## Fmnl2 (Formin-like protein 2), Mus musculus

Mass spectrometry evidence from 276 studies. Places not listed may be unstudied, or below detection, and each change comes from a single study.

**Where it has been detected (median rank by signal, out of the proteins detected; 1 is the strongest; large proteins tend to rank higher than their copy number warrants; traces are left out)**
• full-grown oocytes — no. 280 of 4200 (1 study)
• mini-oocytes — no. 360 of 6000 (1 study)
• kidney tubules — no. 400 of 6100 (2 studies, 300 to 500)
• liver sinusoidal endothelial cells — no. 650 of 6500 (1 study)
• kidney glomerulus — no. 980 of 8800 (1 study)
• forebrain — no. 930 of 7600 (1 study)
• thalamus — no. 1100 of 8800 (1 study)
• blood myeloid cells — no. 1100 of 6000 (1 study)
• glomeruli — no. 1400 of 9700 (1 study)
• astrocytes — no. 1300 of 6800 (2 studies, 720 to 1900)
• T cells — no. 1200 of 4500 (2 studies, 1100 to 1200)
• tendon — no. 820 of 2300 (1 study)
• embryo head — no. 1500 of 7400 (1 study)
• sciatic nerve — no. 1400 of 6400 (5 studies, 910 to 1600)
• LLC cells — no. 1400 of 5500 (1 study)
• spinal cord macrophages — no. 1800 of 8400 (1 study)
• dorsal root ganglion — no. 1800 of 7900 (3 studies, 350 to 2000)
• fibroblasts — no. 1800 of 7900 (1 study)
• thymus — no. 1800 of 7900 (2 studies, 1600 to 2000)
• hepatoma cells — no. 1900 of 8600 (1 study)
• cortex — no. 1400 of 4100 (2 studies, 330 to 2400)
• subcutaneous adipose tissue — no. 2000 of 8700 (1 study)
• embryonic cerebral cortex — no. 1800 of 6200 (2 studies, 1000 to 2500)
• pancreatic islets — no. 2100 of 8400 (3 studies, 1800 to 5700)
• bone marrow neutrophils — no. 1500 of 4000 (3 studies, 1400 to 2000)
• ventral tegmental area — no. 1300 of 3200 (1 study)
• B16-F10 cells — no. 2000 of 7400 (1 study)
• ML-1 cells — no. 2000 of 7000 (1 study)
• neocortex — no. 1700 of 5100 (1 study)
• cortical GFP-negative cells — no. 1600 of 4700 (1 study)
• cortical neurons — no. 1800 of 5500 (7 studies, 1200 to 3300)
• hippocampal slice culture — no. 1000 of 1800 (1 study)
• small intestine — no. 2100 of 6900 (1 study)
• lung neutrophils — no. 1600 of 4000 (2 studies, 1300 to 2000)
• hippocampus — no. 1900 of 5400 (22 studies, middle half 1600 to 2100)
• brain — no. 2000 of 6000 (28 studies, middle half 1300 to 2500)
• liver endothelial cells — no. 1700 of 4100 (1 study)
• cortical neurons (Mus musculus with West Nile virus) — no. 1800 of 4800 (1 study)
• visceral adipose tissue — no. 2500 of 8700 (1 study)
• microglia — no. 2100 of 6300 (7 studies, 1600 to 4000)
• splenic red pulp macrophages — no. 2200 of 6400 (1 study)
• spinal cord — no. 1600 of 3300 (5 studies, 450 to 2300)
• mesangial cells — no. 1600 of 3500 (1 study)
• neural stem cells — no. 2200 of 6500 (2 studies, 1800 to 2700)
• cerebral microvessels — no. 1400 of 2300 (1 study)
• striatum — no. 2300 of 6100 (6 studies, 1000 to 3100)
• cerebral cortex — no. 2200 of 5600 (12 studies, middle half 1800 to 2900)
• spleen — no. 2500 of 7400 (8 studies, middle half 2300 to 3600)
• hippocampal neurons — no. 2600 of 8000 (1 study)
• colon — no. 2900 of 9400 (2 studies, 2100 to 3700)
• glomerular endothelial cells — no. 1900 of 4000 (1 study)
• frontal cortex — no. 2200 of 5400 (2 studies, 2100 to 2400)
• cortical astrocytes — no. 2500 of 6500 (1 study)
• brain endothelial cells — no. 2200 of 4900 (4 studies, 1600 to 5100)
• prefrontal cortex — no. 2400 of 5600 (4 studies, 2000 to 2800)
• glomerulus — no. 2300 of 5100 (4 studies, 1700 to 2500)
• cerebellum — no. 2600 of 6600 (5 studies, 1900 to 3900)
• spinal cord neural stem cells — no. 2300 of 5400 (1 study)
• cultured microglia — no. 2700 of 7000 (1 study)
• lens fiber cells — no. 1500 of 2300 (1 study)
• lung — no. 2600 of 6300 (13 studies, middle half 2200 to 3800)
• MutuDC cells — no. 2800 of 6400 (1 study)
• mixed forebrain culture — no. 2100 of 3300 (1 study)
• embryonic stem cells — no. 2900 of 5900 (4 studies, 1300 to 3600)
• brown adipose tissue — no. 3100 of 6600 (2 studies, 2800 to 3400)
• primary neurons — no. 3600 of 9200 (1 study)
• MIN6 cells — no. 3500 of 8300 (1 study)
• lung tumor — no. 2800 of 5500 (1 study)
• circle of Willis — no. 2400 of 4000 (1 study)
• ovary — no. 3200 of 6900 (2 studies)
• podocytes — no. 2900 of 5500 (2 studies, 1200 to 4600)
• hippocampal CA pyramidal cell layer — no. 2400 of 3800 (1 study)
• lung adenocarcinoma cells — no. 3000 of 5500 (1 study)
• heart — no. 2800 of 4800 (3 studies, 370 to 3700)
• Hepa 1-6 cells — no. 3600 of 7800 (1 study)
• dentate gyrus granule cell layer — no. 2500 of 3700 (1 study)
• hepatocytes — no. 3300 of 6600 (3 studies, 890 to 5200)
• thoracic aorta — no. 3600 of 7900 (1 study)
• anterior presomitic mesoderm — no. 3500 of 7500 (1 study)
• kidney — no. 3200 of 6000 (11 studies, middle half 2400 to 3400)
• lineage-negative bone marrow cells — no. 2600 of 4000 (1 study)
• liver — no. 3400 of 6500 (18 studies, middle half 2900 to 3900)
• NIH-3T3 cells — no. 3300 of 6200 (2 studies)
• nucleus accumbens — no. 3100 of 5400 (1 study)
• posterior presomitic mesoderm — no. 3700 of 7400 (1 study)
• dentate gyrus — no. 3000 of 4700 (1 study)
• cultured hippocampal neurons — no. 2900 of 4400 (1 study)
• pancreatic cancer cells — no. 3700 of 7100 (1 study)
• cortico-hippocampal neurons — no. 2700 of 4000 (1 study)
• paw skin — no. 3700 of 6900 (2 studies, 3600 to 3700)
• CD8+ T cells — no. 3900 of 7700 (2 studies, 2800 to 5000)
• B16 cells — no. 3400 of 5600 (1 study)
• nucleus pulposus — no. 2900 of 4300 (1 study)
• embryonic fibroblasts — no. 3900 of 7100 (8 studies, middle half 3200 to 4500)
• hypothalamus — no. 3600 of 6300 (5 studies, 2400 to 4100)
• liver-recruited macrophages — no. 3100 of 4600 (1 study)
• somites — no. 4000 of 7500 (1 study)
• BV-2 cells — no. 3700 of 6200 (3 studies, 3600 to 4100)
• pericytes — no. 3300 of 5000 (1 study)
• blastocyst — no. 3400 of 5100 (2 studies, 2700 to 4100)
• retina — no. 3900 of 6500 (2 studies, 3800 to 3900)
• subcutaneous white adipose tissue — no. 3700 of 5900 (2 studies, 3400 to 4000)
• gonadal white adipocytes — no. 4200 of 7600 (1 study)
• testis — no. 4500 of 8600 (3 studies, 1100 to 5600)
• bone marrow — no. 4300 of 7600 (2 studies, 3800 to 4700)
• skin fibroblasts — no. 3600 of 5400 (1 study)
• diaphragm — no. 3900 of 6100 (1 study)
• preosteoclasts — no. 3800 of 5600 (1 study)
• CGR8 cells — no. 4100 of 6000 (1 study)
• stomach — no. 4600 of 7400 (2 studies, 4300 to 4900)
• bone marrow-derived macrophages — no. 4300 of 6400 (4 studies, 3300 to 5000)
• gonadal adipose tissue — no. 4300 of 6400 (1 study)
• spinal cord stem cell cultures — no. 4800 of 7700 (1 study)
• C2C12 cells — no. 4900 of 7200 (1 study)

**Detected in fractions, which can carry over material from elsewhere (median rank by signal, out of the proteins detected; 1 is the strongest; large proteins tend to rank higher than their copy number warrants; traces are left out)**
• spinal cord, insoluble fraction — no. 110 of 3800 (1 study)
• dermal microvascular endothelial cells, extracellular vesicles — no. 210 of 3300 (1 study)
• striatum synaptosomes, synaptosomes — no. 230 of 2500 (1 study)
• splenic dendritic cells, plasma membrane — no. 170 of 1400 (1 study)
• brain, myelin — no. 170 of 1300 (2 studies, 56 to 290)
• frontal cortex, synaptosomes — no. 390 of 3000 (1 study)
• brain, membranes — no. 640 of 4300 (2 studies, 590 to 680)
• brain and spinal cord, myelin — no. 700 of 4400 (1 study)
• cerebral cortex, synaptoneurosomes — no. 1100 of 8600 (1 study)
• E0771 LM2 cells, plasma membrane — no. 870 of 3300 (1 study)
• cerebellum, synaptic membranes — no. 880 of 3000 (1 study)
• brain, synaptoneurosomes — no. 1200 of 4300 (1 study)
• retina, membranes — no. 1200 of 4200 (1 study)
• hippocampus, synaptosomes — no. 1300 of 4800 (1 study)
• cerebral cortex, synaptosomes — no. 1400 of 4800 (1 study)
• striatum, synaptosomes — no. 2100 of 7800 (1 study)

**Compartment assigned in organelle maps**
• plasma membrane — E14TG2a cells

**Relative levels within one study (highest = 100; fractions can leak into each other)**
• brain 100, kidney 32, liver 30
• cultured microglia 100, BV-2 cells 50, microglia 36
• brain 100, kidney 48, liver 40
• lung 100, spleen 89, brain 85, bone marrow 51, down to large intestine 25
• sciatic nerve 100, dorsal spinal cord 49, dorsal root ganglion 49, paw skin 16
• fractions of 4T1 cells: small extracellular vesicles 100, large extracellular vesicles 11, motile vesicles 8, 2800 g pellet 7, down to blebbisomes 5

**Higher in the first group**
• anti-CD40 + IL-4 (40 h) vs naive [B cells purified from lymph nodes of adult C57BL/6 mice]: quantified only in CD40 + IL-4 (n=3)
• anti-IgM + anti-CD40 + IL-4 (40 h) vs naive [B cells purified from lymph nodes of adult C57BL/6 mice]: quantified only in IgM + CD40 + IL-4 (n=3)
• anti-IgM + IL-4 (40 h) vs naive [B cells purified from lymph nodes of adult C57BL/6 mice]: quantified only in IgM + IL-4 (n=3)
• CPT1 inhibitor vs none, both under mTOR inhibitor for 5 days [single pre-implantation mouse embryos]: 1.7x (n=4)
• LPS (24 h) vs untreated, wild type [bone marrow-derived macrophages from mice]: quantified only in WT LPS 24h (n=3)
• lysolecithin lesion at 7 dpi vs no injection [corpus callosum of mice]: quantified only in 7 dpi (n=4)
• LPS (24 h) vs untreated, in wild type cells [immortalized adult-derived mouse microglial (IMG) cells]: 2.1x (n=3)
• interleukin-4 (24 h) vs untreated, in Kdm5b knockout cells [immortalized adult-derived mouse microglial (IMG) cells]: 2.2x (n=3)
• LPS (24 h) vs untreated, in Kdm5b knockout cells [immortalized adult-derived mouse microglial (IMG) cells]: 2.5x (n=3)
• Foxn1 overexpression vs GFP control, both in normoxia [cultured mouse keratinocytes co-cultured with dermal fibroblasts]: 2x
• 32 °C vs 37 °C, both in 350 mOsm/l medium [quiescent primary lung fibroblasts from mice, grown to confluence in culture]: 1.4x (n=2)
• LPS (100 ng/ml, 24 h) vs untrained [macrophages differentiated in culture from mouse Hoxb8 progenitors with M-CSF]: 2.5x (n=4)
• poly(I:C) (10 µg/ml, 24 h) vs untrained [macrophages differentiated in culture from mouse Hoxb8 progenitors with M-CSF]: 2.2x (n=4)
• E15.5 vs E14 [neocortex lysate of CD-1 mice]: 2.2x (n=3)
• Erk1 R84H vs wild-type Erk1, day 3 [NIH3T3 mouse fibroblast stable clones expressing human Erk1]: 1.6x (n=3)
• day 3 vs day 1 after plating, Erk1 R84H [NIH3T3 mouse fibroblast stable clones expressing human Erk1]: 1.8x (n=3)
• postnatal day 5 vs day 2 [oocytes isolated from mouse ovaries]: 2.4x (n=6)
• postnatal day 10 vs day 5 [oocytes isolated from mouse ovaries]: 1.6x (n=6)

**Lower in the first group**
• methyl beta-cyclodextrin (24 h) vs vehicle [membrane fraction of bone marrow cells from INR leukemic mice cultured ex vivo]: 1.7x (n=3)
• Candida albicans infection (5 days) vs PBS injection [flow-sorted bone marrow neutrophils of adult mice]: 12x (n=3)
• insulin glargine vs vehicle, in Atm knockout [cerebellum of adult mice]: 1.7x (n=3)
• advanced NASH (fibrotic) vs normal [liver of mice]: 2.8x (n=8)
• APP NL-G-F knock-in vs wild type, 12 months old [CD11b-positive microglia isolated from cerebrum of mice]: 2x (n=3)
• 4F mini-oocytes (day 21) vs in vivo fully grown oocytes [oocyte-like cells (mini-oocytes) induced in culture from mouse embryonic stem cells vs fully grown oocytes collected from ovaries of mice]: 1.7x (n=3)
• postnatal day 15 vs day 10 [oocytes isolated from mouse ovaries]: 1.7x (n=6)
• early pachytene vs zygotene spermatocytes [sorted male germ cells from mouse testis]: 2.5x (n=3)

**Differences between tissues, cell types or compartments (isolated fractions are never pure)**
• MoVes vs small EVs [extracellular vesicles from mouse 4T1 breast cancer cells]: 11x lower (n=3)
• isolated brain endothelial cells vs full brain tissue [Mus musculus]: 2.1x higher (n=4)
• cerebellum vs hippocampus, males [Mus musculus synaptic membranes]: 2.2x higher (n=4)
• kidney vs brain [Mus musculus]: 3.2x lower (n=2)
• kidney vs brain [Mus musculus]: 2.1x lower (n=2)
• liver vs brain [Mus musculus]: 3.3x lower (n=2)
• liver vs brain [Mus musculus]: 2.6x lower (n=2)
• pDC vs cDC2 [Mus musculus]: 2x higher (n=4)
• podocytes vs endothelial cells [Mus musculus]: 1.9x higher (n=5)

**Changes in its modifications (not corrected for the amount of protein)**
• S1015 phosphorylation (A2APV2): Fgfr2 lacking exon 18 vs full-length Fgfr2 [mouse NMuMG mammary epithelial cells stably expressing the indicated construct]: quantified only in Fgfr2-dE18 (n=4)
• S1015 phosphorylation (A2APV2): Fgfr2 lacking exon 18 fused to Bicc1 vs full-length Fgfr2 fused to Bicc1 [mouse NMuMG mammary epithelial cells stably expressing the indicated construct]: 3.1x higher (n=3)
• S183 phosphorylation (A2APV2): dexamethasone vs untreated, both unstimulated [mouse 3T3-L1 adipocytes differentiated in culture]: 2.7x lower (n=4)
• S196 phosphorylation (A2APV2): TrkC D240A;D242A knock-in vs wild type [cortex of 4-6 week-old mice]: 1.3x lower (n=4)
• T202 phosphorylation (A2APV2): TrkC D240A;D242A knock-in vs wild type [cortex of 4-6 week-old mice]: 1.7x higher (n=4)
• Y200 phosphotyrosine (A2APV2): Fgfr2 lacking exon 18 vs full-length Fgfr2 [mouse NMuMG mammary epithelial cells stably expressing the indicated construct]: 1.9x higher (n=3)